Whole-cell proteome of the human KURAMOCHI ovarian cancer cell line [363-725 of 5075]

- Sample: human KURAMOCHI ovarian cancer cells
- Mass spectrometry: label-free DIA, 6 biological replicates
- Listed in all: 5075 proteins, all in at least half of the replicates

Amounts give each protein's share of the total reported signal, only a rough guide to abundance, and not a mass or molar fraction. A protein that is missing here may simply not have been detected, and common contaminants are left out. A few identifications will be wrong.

- Glutamine--fructose-6-phosphate aminotransferase [isomerizing] 1 (GFPT1)	440 ppm
- Proliferation-associated protein 2G4 (PA2G4)	430 ppm
- Cathepsin D (CTSD)	430 ppm
- Hydroxyacyl-coenzyme A dehydrogenase, mitochondrial (HADH)	430 ppm
- FACT complex subunit SSRP1 (SSRP1)	430 ppm
- ATP synthase F(0) complex subunit g, mitochondrial (ATP5MG)	430 ppm
- ATP-citrate synthase (ACLY)	430 ppm
- Lactoylglutathione lyase (GLO1)	430 ppm
- 2,4-dienoyl-CoA reductase [(3E)-enoyl-CoA-producing], mitochondrial (DECR1)	430 ppm
- Coronin-1B (CORO1B)	420 ppm
- Mitochondrial 2-oxoglutarate/malate carrier protein (SLC25A11)	420 ppm
- Actin-related protein 2 (ACTR2)	420 ppm
- Dolichyl-diphosphooligosaccharide--protein glycosyltransferase subunit STT3A (STT3A)	420 ppm
- Calcyclin-binding protein (CACYBP)	420 ppm
- Proteasome subunit alpha type-3 (PSMA3)	420 ppm
- Single-stranded DNA-binding protein, mitochondrial (SSBP1)	420 ppm
- Catenin delta-1 (CTNND1)	420 ppm
- Cytosol aminopeptidase (LAP3)	420 ppm
- Pyruvate dehydrogenase E1 component subunit beta, mitochondrial (PDHB)	420 ppm
- Eukaryotic translation initiation factor 2 subunit 3 (EIF2S3)	420 ppm
- Ubiquitin-like protein ISG15 (ISG15)	420 ppm
- Drebrin (DBN1)	420 ppm
- Large ribosomal subunit protein uL5 (RPL11)	420 ppm
- Cystatin-B (CSTB)	420 ppm
- Solute carrier family 2, facilitated glucose transporter member 1 (SLC2A1)	420 ppm
- Chloride intracellular channel protein 4 (CLIC4)	410 ppm
- Phosphoglycerate mutase 1 (PGAM1)	410 ppm
- Small ribosomal subunit protein uS7 (RPS5)	410 ppm
- Coatomer subunit beta (COPB1)	410 ppm
- Y-box-binding protein 1 (YBX1)	400 ppm
- Rho GDP-dissociation inhibitor 1 (ARHGDIA)	400 ppm
- Cytochrome c oxidase subunit 5B, mitochondrial (COX5B)	400 ppm
- Serum paraoxonase/arylesterase 2 (PON2)	400 ppm
- DNA damage-binding protein 1 (DDB1)	400 ppm
- Aldo-keto reductase family 1 member B10 (AKR1B10)	400 ppm
- Annexin A11 (ANXA11)	390 ppm
- Small ribosomal subunit protein eS27 (RPS27/RPS27L)	390 ppm
- Guanylate-binding protein 1 (GBP1)	390 ppm
- Mitochondrial import receptor subunit TOM34 (TOMM34)	390 ppm
- Ubiquitin-like modifier-activating enzyme 1 (UBA1)	390 ppm
- Septin-9 (SEPTIN9)	390 ppm
- Pyruvate dehydrogenase E1 component subunit alpha, somatic form, mitochondrial (PDHA1)	390 ppm
- Platelet-activating factor acetylhydrolase IB subunit alpha2 (PAFAH1B2)	390 ppm
- Large ribosomal subunit protein eL21 (RPL21)	390 ppm
- Heterogeneous nuclear ribonucleoprotein U-like protein 1 (HNRNPUL1)	390 ppm
- X-ray repair cross-complementing protein 6 (XRCC6)	390 ppm
- Coatomer subunit beta' (COPB2)	390 ppm
- Glucose-6-phosphate 1-dehydrogenase (G6PD)	390 ppm
- Guanine nucleotide-binding protein G(I)/G(S)/G(O) subunit gamma-12 (GNG12)	390 ppm
- Acetyl-CoA acetyltransferase, mitochondrial (ACAT1)	390 ppm
- SERPINE1 mRNA-binding protein 1 (SERBP1)	390 ppm
- Interferon-induced GTP-binding protein Mx1 (MX1)	390 ppm
- Protein TFG (TFG)	380 ppm
- Peptidyl-prolyl cis-trans isomerase FKBP10 (FKBP10)	380 ppm
- Threonine--tRNA ligase 1, cytoplasmic (TARS1)	380 ppm
- Bifunctional purine biosynthesis protein ATIC (ATIC)	380 ppm
- KH domain-containing, RNA-binding, signal transduction-associated protein 1 (KHDRBS1)	380 ppm
- Proteasome subunit beta type-6 (PSMB6)	380 ppm
- Actin-related protein 2/3 complex subunit 1B (ARPC1B)	380 ppm
- Phosphoacetylglucosamine mutase (PGM3)	380 ppm
- Eukaryotic peptide chain release factor subunit 1 (ETF1)	380 ppm
- Calpain small subunit 1 (CAPNS1)	380 ppm
- Serine/threonine-protein phosphatase 2A 65 kDa regulatory subunit A alpha isoform (PPP2R1A)	380 ppm
- Nicotinate-nucleotide pyrophosphorylase [carboxylating] (QPRT)	380 ppm
- Phosphoribosylformylglycinamidine synthase (PFAS)	380 ppm
- Heterochromatin protein 1-binding protein 3 (HP1BP3)	380 ppm
- Non-POU domain-containing octamer-binding protein (NONO)	370 ppm
- Actin-related protein 2/3 complex subunit 2 (ARPC2)	370 ppm
- Acidic leucine-rich nuclear phosphoprotein 32 family member A (ANP32A)	370 ppm
- Endoplasmic reticulum resident protein 29 (ERP29)	370 ppm
- T-complex protein 1 subunit beta (CCT2)	370 ppm
- Mesothelin (MSLN)	370 ppm
- T-complex protein 1 subunit alpha (TCP1)	370 ppm
- ADP-ribosylation factor 1 (ARF1)	370 ppm
- T-complex protein 1 subunit delta (CCT4)	370 ppm
- Ras-related protein Rab-2A (RAB2A/RAB2B)	370 ppm
- Aspartate aminotransferase, mitochondrial (GOT2)	370 ppm
- Telomeric repeat-binding factor 2-interacting protein 1 (TERF2IP)	370 ppm
- Eukaryotic translation initiation factor 4H (EIF4H)	370 ppm
- CYFIP-related Rac1 interactor B (CYRIB)	360 ppm
- Cytochrome b-c1 complex subunit Rieske, mitochondrial (UQCRFS1)	360 ppm
- GDP-L-fucose synthase (GFUS)	360 ppm
- SRA stem-loop-interacting RNA-binding protein, mitochondrial (SLIRP)	360 ppm
- Insulin-like growth factor-binding protein 7 (IGFBP7)	360 ppm
- Basigin (BSG)	360 ppm
- Integrin alpha-3 (ITGA3)	360 ppm
- NEDD8-conjugating enzyme Ubc12 (UBE2M)	360 ppm
- Acetyl-CoA acetyltransferase, cytosolic (ACAT2)	360 ppm
- Large ribosomal subunit protein uL1 (RPL10A)	360 ppm
- Tubulin alpha chain-like 3 (TUBAL3/TUBA4A/TUBA1C/…)	360 ppm
- Integrin beta-1 (ITGB1)	350 ppm
- 14-3-3 protein theta (YWHAQ)	350 ppm
- Actin-related protein 3 (ACTR3)	350 ppm
- Fascin (FSCN1)	350 ppm
- Isocitrate dehydrogenase [NADP], mitochondrial (IDH2)	350 ppm
- Bifunctional phosphoribosylaminoimidazole carboxylase/phosphoribosylaminoimidazole succinocarboxamide synthetase (PAICS)	350 ppm
- Protein transport protein Sec31A (SEC31A)	350 ppm
- Leukotriene A-4 hydrolase (LTA4H)	350 ppm
- Calpain-1 catalytic subunit (CAPN1)	350 ppm
- Parathymosin (PTMS)	350 ppm
- Pyridoxal kinase (PDXK)	350 ppm
- BolA-like protein 2 (BOLA2)	350 ppm
- Proteasome subunit beta type-1 (PSMB1)	350 ppm
- Astrocytic phosphoprotein PEA-15 (PEA15)	350 ppm
- Splicing factor 3B subunit 1 (SF3B1)	340 ppm
- Hsc70-interacting protein (ST13)	340 ppm
- Calponin-2 (CNN2)	340 ppm
- Septin-7 (SEPTIN7)	340 ppm
- Heat shock 70 kDa protein 4 (HSPA4)	340 ppm
- Mitochondrial dicarboxylate carrier (SLC25A10)	340 ppm
- Ribonuclease inhibitor (RNH1)	340 ppm
- Poly [ADP-ribose] polymerase 1 (PARP1)	340 ppm
- Dynamin-1-like protein (DNM1L)	340 ppm
- Trifunctional enzyme subunit alpha, mitochondrial (HADHA)	340 ppm
- Large ribosomal subunit protein P1 (RPLP1)	340 ppm
- Claudin-3 (CLDN3)	340 ppm
- Proteasome subunit alpha type-4 (PSMA4)	340 ppm
- Sterol carrier protein 2 (SCP2)	340 ppm
- Src substrate cortactin (CTTN)	340 ppm
- Serine/arginine-rich splicing factor 1 (SRSF1)	340 ppm
- Nicotinamide phosphoribosyltransferase (NAMPT)	340 ppm
- 6-phosphogluconolactonase (PGLS)	330 ppm
- Guanine nucleotide-binding protein G(I)/G(S)/G(T) subunit beta-1 (GNB1)	330 ppm
- Probable ATP-dependent RNA helicase DDX17 (DDX17)	330 ppm
- Large ribosomal subunit protein eL31 (RPL31)	330 ppm
- RuvB-like 1 (RUVBL1)	330 ppm
- Large ribosomal subunit protein eL36 (RPL36)	330 ppm
- Reticulocalbin-1 (RCN1)	330 ppm
- Tenascin (TNC)	330 ppm
- Dihydropyrimidinase-related protein 3 (DPYSL3)	330 ppm
- Membrane-associated progesterone receptor component 1 (PGRMC1)	330 ppm
- Glucosamine-6-phosphate deaminase 1 (GNPDA1)	330 ppm
- C-1-tetrahydrofolate synthase, cytoplasmic (MTHFD1)	330 ppm
- Inosine triphosphate pyrophosphatase (ITPA)	330 ppm
- T-complex protein 1 subunit epsilon (CCT5)	330 ppm
- Synaptophysin-like protein 1 (SYPL1)	330 ppm
- Heterogeneous nuclear ribonucleoprotein Q (SYNCRIP)	330 ppm
- Aldehyde dehydrogenase, mitochondrial (ALDH2)	320 ppm
- Protein DEK (DEK)	320 ppm
- Actin, aortic smooth muscle (ACTA2/ACTG2)	320 ppm
- Nucleosome assembly protein 1-like 1 (NAP1L1)	320 ppm
- F-actin-capping protein subunit alpha-1 (CAPZA1)	320 ppm
- Sorcin (SRI)	320 ppm
- Apoptosis-inducing factor 1, mitochondrial (AIFM1)	320 ppm
- Tropomyosin beta chain (TPM2)	320 ppm
- Desmoplakin (DSP)	320 ppm
- Polypyrimidine tract-binding protein 1 (PTBP1)	320 ppm
- DNA replication licensing factor MCM7 (MCM7)	320 ppm
- Cadherin-6 (CDH6)	320 ppm
- Calpastatin (CAST)	320 ppm
- Proteasome subunit beta type-7 (PSMB7)	320 ppm
- Xaa-Pro dipeptidase (PEPD)	320 ppm
- Glutamate dehydrogenase 1, mitochondrial (GLUD1/GLUD2)	320 ppm
- 26S proteasome regulatory subunit 4 (PSMC1)	310 ppm
- RNA-binding protein Raly (RALY)	310 ppm
- Ras GTPase-activating-like protein IQGAP1 (IQGAP1)	310 ppm
- Helicase-like transcription factor (HLTF)	310 ppm
- Small ribosomal subunit protein uS12 (RPS23)	310 ppm
- Calcyphosin (CAPS)	310 ppm
- Spermidine synthase (SRM)	310 ppm
- Glutathione reductase, mitochondrial (GSR)	310 ppm
- Proliferating cell nuclear antigen (PCNA)	310 ppm
- Ubiquitin carboxyl-terminal hydrolase 5 (USP5)	310 ppm
- Interleukin enhancer-binding factor 3 (ILF3)	310 ppm
- Poly(rC)-binding protein 2 (PCBP2)	310 ppm
- Bifunctional glutamate/proline--tRNA ligase (EPRS1)	310 ppm
- U6 snRNA-associated Sm-like protein LSm3 (LSM3)	310 ppm
- Dipeptidyl peptidase 4 (DPP4)	310 ppm
- Ubiquitin-like protein NEDD8 (NEDD8)	310 ppm
- 26S proteasome regulatory subunit 7 (PSMC2)	310 ppm
- Coactosin-like protein (COTL1)	310 ppm
- Destrin (DSTN)	310 ppm
- Ubiquitin carboxyl-terminal hydrolase isozyme L5 (UCHL5)	300 ppm
- Glutathione synthetase (GSS)	300 ppm
- Succinate--CoA ligase [ADP/GDP-forming] subunit alpha, mitochondrial (SUCLG1)	300 ppm
- Protein-L-isoaspartate(D-aspartate) O-methyltransferase (PCMT1)	300 ppm
- Large ribosomal subunit protein uL11 (RPL12)	300 ppm
- RNA-binding protein FUS (FUS)	300 ppm
- RuvB-like 2 (RUVBL2)	300 ppm
- Kinesin-1 heavy chain (KIF5B)	300 ppm
- Laminin subunit alpha-5 (LAMA5)	300 ppm
- Succinyl-CoA:3-ketoacid coenzyme A transferase 1, mitochondrial (OXCT1)	300 ppm
- Phospholipid hydroperoxide glutathione peroxidase GPX4 (GPX4)	300 ppm
- Far upstream element-binding protein 2 (KHSRP)	300 ppm
- Ras-related protein Rab-33B (RAB33B)	300 ppm
- Prefoldin subunit 2 (PFDN2)	300 ppm
- Rho-related GTP-binding protein RhoC (RHOC/RHOA)	300 ppm
- Small ribosomal subunit protein eS26 (RPS26)	290 ppm
- Sulfotransferase 1A1 (SULT1A1)	290 ppm
- Poly(rC)-binding protein 3 (PCBP3/PCBP1/PCBP2)	290 ppm
- Spectrin alpha chain, non-erythrocytic 1 (SPTAN1)	290 ppm
- Cullin-associated NEDD8-dissociated protein 1 (CAND1)	290 ppm
- U1 small nuclear ribonucleoprotein 70 kDa (SNRNP70)	290 ppm
- RNA-binding protein EWS (EWSR1)	290 ppm
- Mitochondrial import receptor subunit TOM40 homolog (TOMM40)	290 ppm
- SUMO-conjugating enzyme UBC9 (UBE2I)	290 ppm
- Myeloid-associated differentiation marker (MYADM)	290 ppm
- ADP/ATP translocase 1 (SLC25A4)	290 ppm
- ATP synthase F(1) complex subunit gamma, mitochondrial (ATP5F1C)	290 ppm
- Proteasome activator complex subunit 2 (PSME2)	290 ppm
- Peptidyl-prolyl cis-trans isomerase FKBP3 (FKBP3)	290 ppm
- Proteasome subunit beta type-4 (PSMB4)	290 ppm
- Mitochondrial fission 1 protein (FIS1)	290 ppm
- Acyl-protein thioesterase 1 (LYPLA1)	290 ppm
- Importin subunit beta-1 (KPNB1)	290 ppm
- Tubulin beta-4B chain (TUBB4B)	280 ppm
- Jupiter microtubule associated homolog 2 (JPT2)	280 ppm
- S-phase kinase-associated protein 1 (SKP1)	280 ppm
- Flavin reductase (NADPH) (BLVRB)	280 ppm
- Putative hydrolase DDAH2 (DDAH2)	280 ppm
- Eukaryotic initiation factor 4A-II (EIF4A2)	280 ppm
- Heterogeneous nuclear ribonucleoprotein R (HNRNPR)	280 ppm
- Apoptosis inhibitor 5 (API5)	280 ppm
- ATPase family AAA domain-containing protein 3B (ATAD3B/ATAD3A)	280 ppm
- GMP synthase [glutamine-hydrolyzing] (GMPS)	280 ppm
- Large ribosomal subunit protein P2 (RPLP2)	280 ppm
- A-kinase anchor protein 12 (AKAP12)	280 ppm
- 7-dehydrocholesterol reductase (DHCR7)	280 ppm
- Flap endonuclease 1 (FEN1)	280 ppm
- Small ribosomal subunit protein mS29 (DAP3)	280 ppm
- Derlin-1 (DERL1)	280 ppm
- Low molecular weight phosphotyrosine protein phosphatase (ACP1)	280 ppm
- Ubiquitin thioesterase OTUB1 (OTUB1)	280 ppm
- Catenin alpha-1 (CTNNA1)	280 ppm
- Clathrin light chain A (CLTA)	280 ppm
- ATP synthase peripheral stalk subunit OSCP, mitochondrial (ATP5PO)	280 ppm
- Isocitrate dehydrogenase [NADP] cytoplasmic (IDH1)	280 ppm
- Cytoplasmic dynein 1 heavy chain 1 (DYNC1H1)	280 ppm
- Ubiquitin-conjugating enzyme E2 variant 2 (UBE2V2)	280 ppm
- ATP synthase F(1) complex subunit delta, mitochondrial (ATP5F1D)	280 ppm
- Spectrin beta chain, non-erythrocytic 1 (SPTBN1)	280 ppm
- Microtubule-associated protein RP/EB family member 1 (MAPRE1)	280 ppm
- Serine/threonine-protein phosphatase PP1-gamma catalytic subunit (PPP1CC/PPP1CA/PPP1CB)	280 ppm
- Nascent polypeptide-associated complex subunit alpha, muscle-specific form (NACA)	270 ppm
- Collagen alpha-1(III) chain (COL3A1)	270 ppm
- Retinol dehydrogenase 14 (RDH14)	270 ppm
- Nuclear autoantigenic sperm protein (NASP)	270 ppm
- Replication protein A 70 kDa DNA-binding subunit (RPA1)	270 ppm
- Large ribosomal subunit protein eL28 (RPL28)	270 ppm
- Mitochondrial adenyl nucleotide antiporter SLC25A24 (SLC25A24)	270 ppm
- Mitogen-activated protein kinase 1 (MAPK1)	270 ppm
- Glycerol-3-phosphate dehydrogenase, mitochondrial (GPD2)	270 ppm
- Heat shock protein 105 kDa (HSPH1)	270 ppm
- Dynactin subunit 2 (DCTN2)	270 ppm
- Protein ERGIC-53 (LMAN1)	270 ppm
- Platelet-activating factor acetylhydrolase IB subunit beta (PAFAH1B1)	270 ppm
- Far upstream element-binding protein 1 (FUBP1)	270 ppm
- CTP synthase 1 (CTPS1)	270 ppm
- Ran-specific GTPase-activating protein (RANBP1)	270 ppm
- Fermitin family homolog 2 (FERMT2)	270 ppm
- Trifunctional purine biosynthetic protein adenosine-3 (GART)	270 ppm
- Large ribosomal subunit protein eL32 (RPL32)	270 ppm
- Polyadenylate-binding protein 4 (PABPC4)	260 ppm
- Lysosome-associated membrane glycoprotein 2 (LAMP2)	260 ppm
- Electron transfer flavoprotein subunit beta (ETFB)	260 ppm
- Carbonyl reductase [NADPH] 1 (CBR1)	260 ppm
- Aminopeptidase B (RNPEP)	260 ppm
- Serine/threonine-protein kinase PAK 2 (PAK2)	260 ppm
- Inositol-3-phosphate synthase 1 (ISYNA1)	260 ppm
- Chromobox protein homolog 3 (CBX3)	260 ppm
- Transcriptional coactivator YAP1 (YAP1)	260 ppm
- S-formylglutathione hydrolase (ESD)	260 ppm
- Glutaminase kidney isoform, mitochondrial (GLS)	260 ppm
- Major vault protein (MVP)	260 ppm
- UTP--glucose-1-phosphate uridylyltransferase (UGP2)	260 ppm
- SH3 domain-binding glutamic acid-rich-like protein 3 (SH3BGRL3)	260 ppm
- Complement component 1 Q subcomponent-binding protein, mitochondrial (C1QBP)	260 ppm
- Protein dpy-30 homolog (DPY30)	260 ppm
- Delta(3,5)-Delta(2,4)-dienoyl-CoA isomerase, mitochondrial (ECH1)	260 ppm
- Ribosome-binding protein 1 (RRBP1)	260 ppm
- Nuclear mitotic apparatus protein 1 (NUMA1)	250 ppm
- Pyrroline-5-carboxylate reductase 3 (PYCR3)	250 ppm
- Clathrin heavy chain 2 (CLTCL1/CLTC)	250 ppm
- Acyl-CoA-binding protein (DBI)	250 ppm
- Serpin B6 (SERPINB6)	250 ppm
- Na(+)/H(+) exchange regulatory cofactor NHE-RF1 (NHERF1)	250 ppm
- Elongin-B (ELOB)	250 ppm
- Cytoskeleton-associated protein 5 (CKAP5)	250 ppm
- Protein CDV3 homolog (CDV3)	250 ppm
- Protein transport protein Sec16A (SEC16A)	250 ppm
- Fumarate hydratase, mitochondrial (FH)	250 ppm
- Vesicle-trafficking protein SEC22b (SEC22B)	250 ppm
- Multifunctional procollagen lysine hydroxylase and glycosyltransferase LH3 (PLOD3)	250 ppm
- Glyoxalase domain-containing protein 4 (GLOD4)	250 ppm
- T-complex protein 1 subunit eta (CCT7)	250 ppm
- ADP-ribosylation factor 4 (ARF4)	250 ppm
- Adenine phosphoribosyltransferase (APRT)	250 ppm
- Multifunctional protein CAD (CAD)	250 ppm
- Aconitate hydratase, mitochondrial (ACO2)	250 ppm
- Acidic leucine-rich nuclear phosphoprotein 32 family member E (ANP32E)	250 ppm
- Leucine--tRNA ligase, cytoplasmic (LARS1)	250 ppm
- 26S proteasome regulatory subunit 6B (PSMC4)	250 ppm
- Peroxiredoxin-2 (PRDX2)	250 ppm
- NADPH--cytochrome P450 reductase (POR)	240 ppm
- Protein S100-A2 (S100A2)	240 ppm
- Isoleucine--tRNA ligase, mitochondrial (IARS2)	240 ppm
- Splicing factor U2AF 65 kDa subunit (U2AF2)	240 ppm
- Dihydrolipoyl dehydrogenase, mitochondrial (DLD)	240 ppm
- Heat shock 70 kDa protein 6 (HSPA6)	240 ppm
- Succinate dehydrogenase [ubiquinone] iron-sulfur subunit, mitochondrial (SDHB)	240 ppm
- Ras-related C3 botulinum toxin substrate 3 (RAC3/RAC1)	240 ppm
- Proteasome subunit alpha type-5 (PSMA5)	240 ppm
- Filamin-B (FLNB)	240 ppm
- Signal recognition particle 9 kDa protein (SRP9)	240 ppm
- Alpha-soluble NSF attachment protein (NAPA)	240 ppm
- Lysosome-associated membrane glycoprotein 1 (LAMP1)	240 ppm
- Testin (TES)	240 ppm
- Dynamin-2 (DNM2)	240 ppm
- SUMO-activating enzyme subunit 2 (UBA2)	240 ppm
- Glutathione S-transferase omega-1 (GSTO1)	240 ppm
- Sarcoplasmic/endoplasmic reticulum calcium ATPase 2 (ATP2A2)	240 ppm
- Epoxide hydrolase 1 (EPHX1)	240 ppm
- Heterogeneous nuclear ribonucleoprotein L (HNRNPL)	240 ppm
- Mannosyl-oligosaccharide glucosidase (MOGS)	240 ppm
- MICOS complex subunit MIC60 (IMMT)	240 ppm
- Alpha-crystallin B chain (CRYAB)	240 ppm
- Transportin-1 (TNPO1)	240 ppm
- ATP-dependent 6-phosphofructokinase, liver type (PFKL)	240 ppm
- Histidine--tRNA ligase, cytoplasmic (HARS1)	230 ppm
- Coatomer subunit delta (ARCN1)	230 ppm
- Catenin beta-1 (CTNNB1)	230 ppm
- Dihydrolipoyllysine-residue succinyltransferase component of 2-oxoglutarate dehydrogenase complex, mitochondrial (DLST)	230 ppm
- Aflatoxin B1 aldehyde reductase member 2 (AKR7A2)	230 ppm
- Tumor protein D52 (TPD52)	230 ppm
- UV excision repair protein RAD23 homolog B (RAD23B)	230 ppm
- Succinate--CoA ligase [ADP-forming] subunit beta, mitochondrial (SUCLA2)	230 ppm
- 3-beta-hydroxysteroid-Delta(8),Delta(7)-isomerase (EBP)	230 ppm
- Ras GTPase-activating protein-binding protein 1 (G3BP1)	230 ppm
- Signal peptidase complex catalytic subunit SEC11A (SEC11A)	230 ppm
- Isoleucine--tRNA ligase, cytoplasmic (IARS1)	230 ppm
- Stomatin-like protein 2, mitochondrial (STOML2)	230 ppm
- Guanine nucleotide-binding protein G(i) subunit alpha-2 (GNAI2)	230 ppm
- Adenosine 3'-phospho 5'-phosphosulfate transporter 1 (SLC35B2)	230 ppm
- PRA1 family protein 3 (ARL6IP5)	230 ppm
- Glutamine--tRNA ligase (QARS1)	230 ppm
- Enoyl-CoA hydratase, mitochondrial (ECHS1)	230 ppm
- Hydroxymethylglutaryl-CoA lyase, mitochondrial (HMGCL)	230 ppm
- Serine/arginine repetitive matrix protein 2 (SRRM2)	230 ppm
- F-box only protein 2 (FBXO2)	230 ppm
- Laminin subunit gamma-1 (LAMC1)	230 ppm
- Acidic leucine-rich nuclear phosphoprotein 32 family member B (ANP32B)	230 ppm
- Eukaryotic translation initiation factor 4 gamma 1 (EIF4G1)	230 ppm
- TP53-binding protein 1 (TP53BP1)	230 ppm
- Vesicle-fusing ATPase (NSF)	220 ppm
- S-adenosylhomocysteine hydrolase-like protein 1 (AHCYL1/AHCYL2)	220 ppm
- Protein LYRIC (MTDH)	220 ppm
- Tyrosine--tRNA ligase, cytoplasmic (YARS1)	220 ppm
- 26S proteasome non-ATPase regulatory subunit 8 (PSMD8)	220 ppm
- Phosphatidylinositol 5-phosphate 4-kinase type-2 gamma (PIP4K2C)	220 ppm
- Guanine nucleotide-binding protein G(s) subunit alpha isoforms short (GNAS)	220 ppm
- FAS-associated factor 2 (FAF2)	220 ppm
- Insulin-like growth factor 2 mRNA-binding protein 3 (IGF2BP3)	220 ppm
- 182 kDa tankyrase-1-binding protein (TNKS1BP1)	220 ppm
- Adapter SH3BGRL (SH3BGRL)	220 ppm
- Transmembrane 9 superfamily member 4 (TM9SF4)	220 ppm
- Charged multivesicular body protein 7 (CHMP7)	220 ppm, detected in 5 of 6
- Thymidylate kinase (DTYMK)	220 ppm
- Vigilin (HDLBP)	220 ppm
- Nucleoredoxin (NXN)	220 ppm
- Ribosome maturation protein SBDS (SBDS)	220 ppm
- S-adenosylmethionine synthase isoform type-2 (MAT2A)	220 ppm
- Large ribosomal subunit protein bL12m (MRPL12)	220 ppm
- Inositol monophosphatase 1 (IMPA1)	220 ppm